**Chromatin-bound proteome of human U2-OS osteosarcoma cells (rows 1–341 of 3069)**

Human U2-OS osteosarcoma cells were fractionated to isolate nuclei, and the chromatin pellet was sonicated and treated with nuclease to release chromatin-associated proteins. This list pools cells treated with the DMSO solvent or with etoposide, both harvested directly and at several times after release into drug-free medium. Etoposide is a topoisomerase II poison that causes DNA double-strand breaks, which is why it is used here to trigger the DNA damage response.

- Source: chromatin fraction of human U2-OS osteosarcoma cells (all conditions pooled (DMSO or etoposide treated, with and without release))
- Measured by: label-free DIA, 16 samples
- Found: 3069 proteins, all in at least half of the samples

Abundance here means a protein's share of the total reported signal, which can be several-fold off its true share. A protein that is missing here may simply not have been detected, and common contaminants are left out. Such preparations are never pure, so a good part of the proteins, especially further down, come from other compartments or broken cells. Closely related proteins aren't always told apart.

| gene | accession | amount (%) |
| --- | --- | --- |
| H2BC12L/H2BC5/H2BC14 | P57053 | 9 |
| H3-3A | P84243 | 7.1 |
| VIM | P08670 | 4.1 |
| H2AC21 | Q8IUE6 | 3 |
| HNRNPA2B1 | P22626 | 2 |
| HNRNPA1/HNRNPA1L2 | P09651 | 1.9 |
| H2BC20P/H2BC19P/H2BC26 | Q6DN03 | 1.9 |
| ACTB/ACTG1 | P60709 | 1.8 |
| H4C1 | P62805 | 1.6 |
| HNRNPC | P07910 | 1.5 |
| H2AX | P16104 | 1.4 |
| H2AZ1/H2AZ2 | P0C0S5 | 1.2 |
| H1-0 | P07305 | 1.2 |
| PLEC | Q15149 | 1 |
| H2BC5/H2BC14 | P58876 | 0.89 |
| HNRNPU | Q00839 | 0.8 |
| LMNB1 | P20700 | 0.7 |
| LMNA | P02545 | 0.69 |
| MACROH2A1 | O75367 | 0.63 |
| HNRNPA3 | P51991 | 0.59 |
| H1-2 | P16403 | 0.49 |
| RBMX/RBMXL1 | P38159 | 0.49 |
| UBA52 | P62987 | 0.49 |
| H3-7 | Q5TEC6 | 0.48 |
| HMGA1 | P17096 | 0.48 |
| RALY | Q9UKM9 | 0.46 |
| NPM1 | P06748 | 0.44 |
| SRSF3 | P84103 | 0.42 |
| KRT8 | P05787 | 0.42 |
| VDAC2 | P45880 | 0.4 |
| HNRNPL | P14866 | 0.4 |
| RBMXL2/RBMX/RBMXL1 | O75526 | 0.39 |
| KRT18 | P05783 | 0.37 |
| BAZ1A | Q9NRL2 | 0.37 |
| HNRNPD | Q14103 | 0.35 |
| ILF3 | Q12906 | 0.3 |
| HNRNPK | P61978 | 0.29 |
| HNRNPR | O43390 | 0.29 |
| MATR3 | P43243 | 0.29 |
| FBL | P22087 | 0.29 |
| DHX9 | Q08211 | 0.26 |
| HNRNPDL | O14979 | 0.26 |
| SRSF7 | Q16629 | 0.26 |
| DDX21 | Q9NR30 | 0.25 |
| HNRNPA0 | Q13151 | 0.25 |
| LMNB2 | Q03252 | 0.24 |
| VDAC1 | P21796 | 0.23 |
| HNRNPH3 | P31942 | 0.22 |
| RSL1D1 | O76021 | 0.22 |
| ELAVL1 | Q15717 | 0.21 |
| ILF2 | Q12905 | 0.21 |
| HSPA8 | P11142 | 0.2 |
| BANF1 | O75531 | 0.2 |
| NCL | P19338 | 0.2 |
| HNRNPM | P52272 | 0.2 |
| H1-4 | P10412 | 0.2 |
| TRA2B | P62995 | 0.19 |
| SIPA1 | Q96FS4 | 0.19 |
| PTBP1 | P26599 | 0.18 |
| SRSF1 | Q07955 | 0.18 |
| NONO | Q15233 | 0.17 |
| HNRNPAB | Q99729 | 0.17 |
| TOP2A | P11388 | 0.17 |
| HP1BP3 | Q5SSJ5 | 0.16 |
| SNRPB | P14678 | 0.15 |
| VDAC3 | Q9Y277 | 0.15 |
| RBM14 | Q96PK6 | 0.15 |
| SRSF9 | Q13242 | 0.15 |
| EIF4A3 | P38919 | 0.15 |
| SLC25A5/SLC25A4/SLC25A6 | P05141 | 0.15 |
| RPL27 | P61353 | 0.15 |
| RPL27A | P46776 | 0.14 |
| SYNCRIP | O60506 | 0.14 |
| SSRP1 | Q08945 | 0.14 |
| NOP58 | Q9Y2X3 | 0.14 |
| H1-1 | Q02539 | 0.14 |
| SNRPE | P62304 | 0.14 |
| RPS13 | P62277 | 0.14 |
| RPL18 | Q07020 | 0.13 |
| SFPQ | P23246 | 0.13 |
| RPL22 | P35268 | 0.13 |
| SNRPD3 | P62318 | 0.13 |
| DDX5 | P17844 | 0.13 |
| SNRPD2 | P62316 | 0.13 |
| SNRPGP15/SNRPG | A8MWD9 | 0.12 |
| SAMM50 | Q9Y512 | 0.12 |
| NES | P48681 | 0.12 |
| SNU13 | P55769 | 0.12 |
| NAT10 | Q9H0A0 | 0.12 |
| BAZ1B | Q9UIG0 | 0.12 |
| SUPT16H | Q9Y5B9 | 0.12 |
| EMG1 | Q92979 | 0.12 |
| WDR43 | Q15061 | 0.12 |
| RPL7 | P18124 | 0.11 |
| TUBA1C | Q9BQE3 | 0.11 |
| RPL14 | P50914 | 0.11 |
| TFAM | Q00059 | 0.11 |
| IMMT | Q16891 | 0.11 |
| RCC1 | P18754 | 0.11 |
| RAN | P62826 | 0.11 |
| HNRNPF | P52597 | 0.11 |
| TRA2A | Q13595 | 0.11 |
| MAGOH/MAGOHB | P61326 | 0.11 |
| NUMA1 | Q14980 | 0.1 |
| APOBEC3B | Q9UH17 | 0.1 |
| RPS16 | P62249 | 0.1 |
| MKI67 | P46013 | 0.1 |
| ALYREF | Q86V81 | 0.1 |
| NOP56 | O00567 | 0.1 |
| RPL31 | P62899 | 0.1 |
| RPL30 | P62888 | 0.1 |
| THRAP3 | Q9Y2W1 | 0.1 |
| SF3B3 | Q15393 | 0.1 |
| RPL13 | P26373 | 0.099 |
| TMPO | P42166 | 0.099 |
| MT-CO2 | P00403 | 0.098 |
| IMP3 | Q9NV31 | 0.097 |
| SPTAN1 | Q13813 | 0.096 |
| NUP205 | Q92621 | 0.096 |
| RBM3 | P98179 | 0.096 |
| NOP2 | P46087 | 0.094 |
| SF3B1 | O75533 | 0.094 |
| CALM1/CALM2/CALM3 | P0DP23 | 0.094 |
| H2AC7/H2AC20/H2AC6 | P20671 | 0.093 |
| HNRNPH1 | P31943 | 0.092 |
| SPTBN1 | Q01082 | 0.092 |
| EIF6 | P56537 | 0.091 |
| DDX39A/DDX39B | O00148 | 0.09 |
| PSIP1 | O75475 | 0.09 |
| DDX27 | Q96GQ7 | 0.089 |
| DBN1 | Q16643 | 0.089 |
| RPL4 | P36578 | 0.088 |
| BCLAF1 | Q9NYF8 | 0.087 |
| GAR1 | Q9NY12 | 0.087 |
| DDX18 | Q9NVP1 | 0.087 |
| SRSF10 | O75494 | 0.086 |
| LBR | Q14739 | 0.086 |
| KHDRBS1 | Q07666 | 0.086 |
| FBLL1/FBL | A6NHQ2 | 0.086 |
| RPL10A | P62906 | 0.084 |
| PRPF19 | Q9UMS4 | 0.084 |
| EBNA1BP2 | Q99848 | 0.083 |
| RPL6 | Q02878 | 0.083 |
| KHDRBS3 | O75525 | 0.083 |
| TOP2B | Q02880 | 0.083 |
| MRTO4 | Q9UKD2 | 0.083 |
| MYO1C | O00159 | 0.082 |
| PHB1 | P35232 | 0.081 |
| KPNA2 | P52292 | 0.08 |
| RPL15 | P61313 | 0.079 |
| RPL23 | P62829 | 0.079 |
| PABPN1 | Q86U42 | 0.078 |
| RPL12 | P30050 | 0.077 |
| RPS4X | P62701 | 0.077 |
| RPS6 | P62753 | 0.076 |
| TBL3 | Q12788 | 0.075 |
| RRP9 | O43818 | 0.075 |
| CAV1 | Q03135 | 0.075 |
| SNRPD1 | P62314 | 0.075 |
| BRIX1 | Q8TDN6 | 0.075 |
| TUBA4A/TUBA1C/TUBA8 | P68366 | 0.075 |
| TOP1 | P11387 | 0.074 |
| HNRNPUL2 | Q1KMD3 | 0.074 |
| RPS15A | P62244 | 0.074 |
| DKC1 | O60832 | 0.074 |
| RRS1 | Q15050 | 0.074 |
| SMARCA5 | O60264 | 0.073 |
| KANK2 | Q63ZY3 | 0.073 |
| RPS7 | P62081 | 0.072 |
| MACROH2A2 | Q9P0M6 | 0.072 |
| RBM8A | Q9Y5S9 | 0.072 |
| RPL3 | P39023 | 0.071 |
| RPL35A | P18077 | 0.071 |
| ZNF326 | Q5BKZ1 | 0.071 |
| RPS14 | P62263 | 0.07 |
| SNRPA1 | P09661 | 0.069 |
| SF3B2 | Q13435 | 0.069 |
| ACIN1 | Q9UKV3 | 0.069 |
| HMGN2 | P05204 | 0.069 |
| PRPF8 | Q6P2Q9 | 0.068 |
| ERH | P84090 | 0.067 |
| HSPA1L | P34931 | 0.067 |
| DDX47 | Q9H0S4 | 0.067 |
| RPS9 | P46781 | 0.066 |
| PES1 | O00541 | 0.066 |
| SYNPO | Q8N3V7 | 0.066 |
| PPP1CC/PPP1CA/PPP1CB | P36873 | 0.066 |
| TARDBP | Q13148 | 0.066 |
| RBBP4/RBBP7 | Q09028 | 0.065 |
| EFTUD2 | Q15029 | 0.065 |
| RPS18 | P62269 | 0.064 |
| EMD | P50402 | 0.064 |
| MGST3 | O14880 | 0.064 |
| RPL7L1 | Q6DKI1 | 0.063 |
| MYBBP1A | Q9BQG0 | 0.063 |
| GNG12 | Q9UBI6 | 0.062 |
| RNPS1 | Q15287 | 0.062 |
| SAP18 | O00422 | 0.062 |
| ADAR | P55265 | 0.061 |
| STOML2 | Q9UJZ1 | 0.061 |
| CHCHD3 | Q9NX63 | 0.061 |
| COX4I1 | P13073 | 0.061 |
| IMP4 | Q96G21 | 0.061 |
| RPF2 | Q9H7B2 | 0.061 |
| PWP2 | Q15269 | 0.061 |
| WDR3 | Q9UNX4 | 0.061 |
| SNRNP200 | O75643 | 0.061 |
| GNAI2 | P04899 | 0.06 |
| FTSJ3 | Q8IY81 | 0.06 |
| PHB2 | Q99623 | 0.06 |
| RPL26/RPL26L1 | P61254 | 0.06 |
| H1-10 | Q92522 | 0.059 |
| RPL7A | P62424 | 0.059 |
| RPL11 | P62913 | 0.059 |
| PDCD11 | Q14690 | 0.059 |
| NOLC1 | Q14978 | 0.059 |
| CBX1 | P83916 | 0.058 |
| PNN | Q9H307 | 0.058 |
| LIMA1 | Q9UHB6 | 0.058 |
| COX5B | P10606 | 0.058 |
| WDR36 | Q8NI36 | 0.058 |
| RPS23 | P62266 | 0.057 |
| ACTN1 | P12814 | 0.056 |
| MYADM | Q96S97 | 0.056 |
| RPL8 | P62917 | 0.055 |
| NOC3L | Q8WTT2 | 0.055 |
| SMARCA1 | P28370 | 0.055 |
| GTPBP4 | Q9BZE4 | 0.054 |
| RRP12 | Q5JTH9 | 0.054 |
| UTP18 | Q9Y5J1 | 0.054 |
| OCIAD2 | Q56VL3 | 0.054 |
| SNRNP70 | P08621 | 0.054 |
| RPL35 | P42766 | 0.054 |
| DHX15 | O43143 | 0.053 |
| HEATR1 | Q9H583 | 0.053 |
| SF3B6 | Q9Y3B4 | 0.053 |
| SON | P18583 | 0.052 |
| BOP1 | Q14137 | 0.052 |
| BAG2 | O95816 | 0.052 |
| SRSF6 | Q13247 | 0.052 |
| DDX3X | O00571 | 0.052 |
| PCBP1 | Q15365 | 0.052 |
| RPL13A | P40429 | 0.051 |
| HMGN1 | P05114 | 0.051 |
| RPL19 | P84098 | 0.051 |
| AHCTF1 | Q8WYP5 | 0.05 |
| CKAP4 | Q07065 | 0.05 |
| TUBB/TUBB4B/TUBB3/… | P07437 | 0.048 |
| CHTOP | Q9Y3Y2 | 0.048 |
| DDX50 | Q9BQ39 | 0.047 |
| RPS11 | P62280 | 0.047 |
| KRR1 | Q13601 | 0.047 |
| XRCC5 | P13010 | 0.047 |
| SAFB | Q15424 | 0.047 |
| UTP4 | Q969X6 | 0.047 |
| COX7A2 | P14406 | 0.047 |
| PGAM5 | Q96HS1 | 0.046 |
| NOC4L | Q9BVI4 | 0.046 |
| XRCC6 | P12956 | 0.046 |
| PARP1 | P09874 | 0.046 |
| UTP15 | Q8TED0 | 0.046 |
| LSM3 | P62310 | 0.046 |
| RPL23A | P62750 | 0.046 |
| BMS1 | Q14692 | 0.046 |
| THY1 | P04216 | 0.045 |
| TOMM40 | O96008 | 0.045 |
| RPS26 | P62854 | 0.045 |
| CD59 | P13987 | 0.044 |
| FUS | P35637 | 0.044 |
| PCBP2 | Q15366 | 0.044 |
| RPS8 | P62241 | 0.044 |
| RPL5 | P46777 | 0.044 |
| U2AF2 | P26368 | 0.043 |
| NOL11 | Q9H8H0 | 0.043 |
| XIRP1 | Q702N8 | 0.043 |
| RPL36 | Q9Y3U8 | 0.043 |
| PTBP2 | Q9UKA9 | 0.043 |
| PRKDC | P78527 | 0.042 |
| DDX56 | Q9NY93 | 0.042 |
| RRP1 | P56182 | 0.042 |
| DDX54 | Q8TDD1 | 0.042 |
| SLC25A3 | Q00325 | 0.042 |
| GNAI3 | P08754 | 0.042 |
| GSN | P06396 | 0.042 |
| WDR12 | Q9GZL7 | 0.042 |
| POGZ | Q7Z3K3 | 0.042 |
| SMC1A | Q14683 | 0.042 |
| RPL17 | P18621 | 0.042 |
| WDR46 | O15213 | 0.041 |
| TMEM43 | Q9BTV4 | 0.041 |
| GNL3 | Q9BVP2 | 0.041 |
| RBM4B/RBM4 | Q9BQ04 | 0.04 |
| NHP2 | Q9NX24 | 0.04 |
| RPL34 | P49207 | 0.04 |
| BYSL | Q13895 | 0.04 |
| PCBP3/PCBP1/PCBP2 | P57721 | 0.039 |
| NOC2L | Q9Y3T9 | 0.039 |
| RBM39 | Q14498 | 0.039 |
| HSPA5 | P11021 | 0.039 |
| DDX10 | Q13206 | 0.039 |
| NOL10 | Q9BSC4 | 0.039 |
| COX5A | P20674 | 0.038 |
| RPS25 | P62851 | 0.038 |
| SLTM | Q9NWH9 | 0.038 |
| MDC1 | Q14676 | 0.038 |
| UQCR10 | Q9UDW1 | 0.038 |
| NSA2 | O95478 | 0.038 |
| ATAD3B/ATAD3A | Q5T9A4 | 0.038 |
| RPS5 | P46782 | 0.038 |
| CPSF1 | Q10570 | 0.038 |
| RPS3 | P23396 | 0.038 |
| PABPC1 | P11940 | 0.038 |
| UBTF | P17480 | 0.038 |
| CDCA8 | Q53HL2 | 0.038 |
| UTP20 | O75691 | 0.037 |
| ZNF638 | Q14966 | 0.037 |
| YBX3 | P16989 | 0.037 |
| WDR75 | Q8IWA0 | 0.037 |
| SNRNP40 | Q96DI7 | 0.037 |
| NOL6 | Q9H6R4 | 0.037 |
| COX6C | P09669 | 0.037 |
| NUP98 | P52948 | 0.037 |
| MTCH2 | Q9Y6C9 | 0.037 |
| ATP5F1A | P25705 | 0.036 |
| NDUFV2 | P19404 | 0.036 |
| IGF2BP2 | Q9Y6M1 | 0.036 |
| SMU1 | Q2TAY7 | 0.036 |
| PHYKPL | Q8IUZ5 | 0.036 |
| PNO1 | Q9NRX1 | 0.036 |
| ZFR | Q96KR1 | 0.036 |
| IK | Q13123 | 0.036 |
| HNRNPH2 | P55795 | 0.036 |
| SF3A3 | Q12874 | 0.036 |
| GNB2 | P62879 | 0.036 |
| CAVIN1 | Q6NZI2 | 0.036 |
| NOP16 | Q9Y3C1 | 0.036 |
| DCAF13 | Q9NV06 | 0.036 |
| PUM3 | Q15397 | 0.035 |
| NIFK | Q9BYG3 | 0.035 |
| RPS3A | P61247 | 0.035 |
| SNW1 | Q13573 | 0.035 |

Core and linker histones, including the variants H2A.Z, H3.3 and macroH2A.1, sit at the top together with many heterogeneous nuclear ribonucleoproteins and the nuclear lamins A/C, B1 and B2, as expected for a chromatin preparation. Vimentin, plectin, keratins 8 and 18 and the mitochondrial channels VDAC1 and VDAC2 also rank high. These are probably carry-over from the cytoskeleton and mitochondrial membranes, a common feature of crude chromatin fractions, so their presence does not mean they are chromatin-bound.